# Pigu (GPI-anchor transamidase component PIGU), Mus musculus

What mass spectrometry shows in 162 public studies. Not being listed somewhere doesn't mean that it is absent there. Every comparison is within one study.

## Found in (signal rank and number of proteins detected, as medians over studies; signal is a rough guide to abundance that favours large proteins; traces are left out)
mini-oocytes | rank 580 of 6000 (1 study)
full-grown oocytes | rank 690 of 4200 (1 study)
fetal liver HSPCs | rank 1200 of 3300 (1 study)
splenic red pulp macrophages | rank 1900 of 6400 (1 study)
lung adenocarcinoma cells | rank 1800 of 5500 (1 study)
back skin dermis | rank 1100 of 1900 (1 study)
cortical neurons | rank 2600 of 6500 (2 studies, 2300 to 2900)
sperm | rank 1700 of 2700 (1 study)
testis | rank 2900 of 7800 (4 studies, 1900 to 7300)
cultured microglia | rank 2800 of 7000 (1 study)
Paneth cells | rank 2300 of 4600 (1 study)
Paneth cells (Mus musculus with Salmonella enterica) | rank 2300 of 4600 (1 study)
intestinal epithelial cells | rank 3100 of 7300 (1 study)
tenocytes | rank 2900 of 6200 (1 study)
MIN6 cells | rank 3300 of 8300 (1 study)
subcutaneous adipose tissue | rank 3400 of 8700 (1 study)
cardiac outflow tract | rank 2900 of 6200 (1 study)
peritoneal macrophages | rank 3100 of 6800 (1 study)
brain endothelial cells | rank 3000 of 6400 (2 studies, 2800 to 3100)
cardiomyocytes | rank 2800 of 5500 (1 study)
soleus muscle | rank 2700 of 5100 (2 studies, 2400 to 3000)
spinal cord stem cell cultures | rank 3300 of 7700 (1 study)
small intestine | rank 2900 of 6000 (2 studies, 2900 to 3000)
skeletal muscle | rank 3100 of 6600 (2 studies, 2000 to 4100)
pancreatic islets | rank 3500 of 8500 (2 studies, 2800 to 4100)
B16-F10 cells | rank 3300 of 7400 (1 study)
alveolar type 2 cells | rank 2300 of 3700 (1 study)
spinal cord macrophages | rank 3500 of 8400 (1 study)
gonadal adipose tissue | rank 3100 of 6400 (1 study)
stomach | rank 3500 of 7700 (2 studies, 2900 to 4000)
visceral adipose tissue | rank 3700 of 8700 (1 study)
gastric epithelial cells | rank 2600 of 4400 (1 study)
round spermatids | rank 3100 of 6100 (2 studies, 3000 to 3200)
large intestine | rank 3400 of 7300 (1 study)
small intestine epithelium | rank 2800 of 4900 (1 study)
retina | rank 3100 of 5900 (2 studies, 2900 to 3400)
γδT17 cells | rank 3200 of 6100 (1 study)
primary neurons | rank 3900 of 9200 (1 study)
activated B cells | rank 3600 of 7800 (2 studies, 3500 to 3800)
thymus | rank 3700 of 7900 (2 studies, 3300 to 4100)
MII oocytes | rank 3000 of 5200 (2 studies, 2600 to 3400)
heart | rank 3300 of 5900 (4 studies, 2000 to 3900)
forebrain excitatory neurons | rank 2900 of 4700 (1 study)
CD8+ T cells | rank 3500 of 6800 (8 studies, middle half 2900 to 4000)
fibroblasts | rank 3800 of 7900 (1 study)
adipose tissue | rank 3500 of 6500 (1 study)
spermatocytes | rank 3600 of 7000 (1 study)
blood myeloid cells | rank 3400 of 6000 (1 study)
colon | rank 4300 of 9400 (2 studies, 4200 to 4300)
subcutaneous white adipose tissue | rank 3500 of 6100 (1 study)
proximal colon | rank 3400 of 5900 (1 study)
late 1-cell embryo | rank 3200 of 5200 (2 studies, 3100 to 3400)
microglia | rank 3600 of 6500 (4 studies, 1300 to 4800)
ovary | rank 3800 of 6900 (2 studies)
kidney tubules | rank 3700 of 6600 (1 study)
liver | rank 3800 of 6800 (13 studies, middle half 3500 to 4100)
distal colon | rank 3600 of 6000 (1 study)
MEF cells | rank 3300 of 5100 (1 study)
dorsal root ganglion | rank 4400 of 8800 (2 studies, 4000 to 4800)
spermatogonia | rank 4000 of 7300 (1 study)
hippocampal neurons | rank 4000 of 7300 (2 studies, 3600 to 4500)
NIH-3T3 cells | rank 3900 of 6800 (2 studies, 3500 to 4300)
brain | rank 3700 of 6000 (9 studies, middle half 3300 to 4200)
embryonic fibroblasts | rank 4000 of 6900 (9 studies, middle half 2800 to 4600)
kidney | rank 3900 of 6600 (6 studies, 3500 to 4200)
embryonic stem cells | rank 3700 of 6000 (6 studies, 2500 to 4200)
hippocampus | rank 3900 of 6600 (5 studies, 3100 to 5200)
bone marrow | rank 4200 of 7600 (2 studies, 3700 to 4800)
midbrain | rank 3500 of 5100 (1 study)
CD4+ T cells | rank 4100 of 7100 (3 studies, 4000 to 4200)
intestine | rank 4400 of 8000 (1 study)
brown adipose tissue | rank 4100 of 7000 (2 studies, 3700 to 4600)
hippocampal graft (Homo sapiens with Mus musculus) | rank 4300 of 7600 (1 study)
spleen | rank 4500 of 8100 (5 studies, 3700 to 5100)
lung | rank 4500 of 8200 (6 studies, 3100 to 5800)
MutuDC cells | rank 4100 of 6400 (1 study)
IMG microglial cells | rank 4500 of 7700 (2 studies, 4400 to 4500)
pancreatic epithelial cells | rank 3700 of 5400 (1 study)
BV-2 cells | rank 4600 of 8100 (1 study)
ileum | rank 4000 of 6100 (1 study)
cortex | rank 4200 of 6700 (1 study)
gonadal white adipocytes | rank 4500 of 7600 (1 study)
C2C12 cells | rank 4400 of 7200 (1 study)
colon epithelial cells | rank 4400 of 7300 (2 studies, 4200 to 4600)
cytotoxic T cells | rank 4300 of 6700 (4 studies, 3300 to 4300)
hematopoietic progenitor cells | rank 4300 of 6600 (1 study)
bone marrow-derived macrophages | rank 4300 of 6400 (4 studies, 3400 to 4300)
neural progenitor cells | rank 4300 of 6300 (1 study)
muscle stem cells | rank 4500 of 6900 (1 study)
NSC-34 cells | rank 4400 of 6300 (1 study)
colon epithelium (Mus musculus with Citrobacter rodentium) | rank 4400 of 6300 (1 study)
striatum | rank 4900 of 7800 (1 study)
lymph node T cells | rank 4800 of 7000 (1 study)
lung fibroblasts | rank 4900 of 7100 (1 study)
Th2 cells | rank 4900 of 7200 (1 study)
glomeruli | rank 5700 of 9700 (1 study)
jejunum | rank 5200 of 7600 (2 studies, 3600 to 6800)
kidney glomerulus | rank 5700 of 8800 (1 study)

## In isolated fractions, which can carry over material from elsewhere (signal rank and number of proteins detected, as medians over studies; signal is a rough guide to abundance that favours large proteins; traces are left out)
bone marrow, membranes | rank 1800 of 8500 (1 study)

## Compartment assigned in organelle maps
endoplasmic reticulum and golgi apparatus | E14TG2a cells

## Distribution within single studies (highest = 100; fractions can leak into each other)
cultured microglia 100, BV-2 cells 43, microglia 19
skeletal muscle 100, stomach 80, small intestine 79, brain 66, down to liver 31
fractions of neural stem cells: whole 100, nucleus 94, cytosol 31
fractions of 4T1 cells: blebbisomes 100, motile vesicles 85, 2800 g pellet 66, large extracellular vesicles 33

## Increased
sorted CD45-intermediate B220-intermediate IgM-negative pro- and pre-B cell precursors from bone marrow of mice; leukemia with heterozygous mutant IL7R vs control pro/pre-B cells: 1.8-fold (n=3)
sorted CD45-intermediate B220-intermediate IgM-negative pro- and pre-B cell precursors from bone marrow of mice; leukemia with homozygous mutant IL7R vs control pro/pre-B cells: 2.2-fold (n=3)
primary CD4+ T cells from mice transduced with an empty vector; CD3/CD28 activation for 24 h vs non-stimulated, empty vector: 1.6-fold (n=4)
primary CD4+ T cells from mice transduced with an empty vector; CD3/CD28 activation for 48 h vs non-stimulated, empty vector: 1.7-fold (n=4)
EpCAM+ colonic epithelial cells sorted from distal colon of C57BL/6 mice; CRM12 C. rodentium-attached cells (6 dpi) vs uninfected: 1.3-fold (n=3)
mouse embryonic stem cell-derived gastruloids; 96 h vs 0 h: 2.7-fold (n=3)
mouse embryonic stem cell-derived gastruloids; 120 h vs 0 h: 2.2-fold (n=3)
immortalized mouse macrophages (wild type); LPS (6 h) vs untreated: 1.9-fold (n=3)
immortalized mouse macrophages (wild type); LPS (24 h) vs untreated: 2.1-fold (n=3)
immortalized mouse macrophages with CRISPR MARCKS knockout; LPS (24 h) vs untreated, in MARCKS knockout cells: 1.7-fold (n=3)
cytoplasmic fraction of livers from 3-month-old C57BL/6 mice; hepatocyte-specific Atg7 knockout vs control: 2.8-fold
cytoplasmic fraction of livers from 3-month-old C57BL/6 mice; hepatocyte Atg7 knockout with p62 S351A vs control: 1.9-fold
cytoplasmic fraction of livers from 3-month-old C57BL/6 mice; hepatocyte Atg7 knockout with p62 T352A vs control: 1.8-fold
neocortex lysate of CD-1 mice; E15.5 vs E14: 2.4-fold (n=3)
pancreas of mice; cerulein-induced acute pancreatitis vs sham: 2.3-fold (n=6)
sorted male germ cells from mouse testis; zygotene vs leptotene spermatocytes: 2.5-fold (n=3)

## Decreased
splenic CD23+ B cells from mice, purified and stimulated in vitro; TLR9 ligand added vs none, in Rock1 knockout B cells stimulated with anti-IgM and anti-CD40: 1.3-fold (n=4)
B cells purified from lymph nodes of adult C57BL/6 mice; anti-CD40 (40 h) vs naive: 1.5-fold (n=3)
blastocysts from C57BL/6J female x PWK/PhJ male mice, cultured in vitro from 8-cell embryos vs full-grown oocytes of C57BL/6J female mice; blastocyst vs full-grown oocyte: 3.2-fold (n=2)
brain of C57BL/6J mice; 4 weeks vs 1 week of age: 1.5-fold (n=9)
mouse embryonic stem cell-derived gastruloids; 48 h vs 0 h: 1.7-fold (n=3)
mouse embryonic stem cell-derived gastruloids; 72 h vs 0 h: 1.7-fold (n=3)
liver of C57BL/6J mice; 4 weeks vs 1 week of age: 1.8-fold (n=10)
cytoplasmic fraction of livers from 3-month-old C57BL/6 mice; p62 T352A knock-in vs p62 wild type, both with hepatocyte Atg7 knockout: 1.6-fold
mouse oocytes and preimplantation embryos; morula vs 8-cell embryo: 2.7-fold (n=3)

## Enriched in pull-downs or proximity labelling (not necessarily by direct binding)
streptavidin pull-downs from L3-L5 dorsal root ganglia of adult mice fed biotin water; Advillin-Cre TurboID vs Cre-negative control, both given biotin water: 6.7-fold (n=8)
biotinylated proteins captured from hippocampal CA1 pyramidal neurons of mice; PSD95 intrabody-TurboID vs control TurboID: 2.7-fold (n=4)
anti-PROX1 and control IgG chromatin pull-downs from crosslinked nuclear extracts of liver of adult C57BL/6N mice; PROX1 pull-down vs control IgG: quantified only in PROX1 (n=4)

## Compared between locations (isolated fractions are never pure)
extracellular vesicles from mouse 4T1 breast cancer cells; MoVes vs small EVs: quantified only in MoVes (n=3)
extracellular vesicles from mouse 4T1 breast cancer cells; MoVes vs large EVs: 2.2-fold higher (n=3)
Mus musculus; cTECs vs mTECs: 1.3-fold lower (n=3)
mouse neural stem cells; nucleus vs cytosol: 2.8-fold higher (n=4)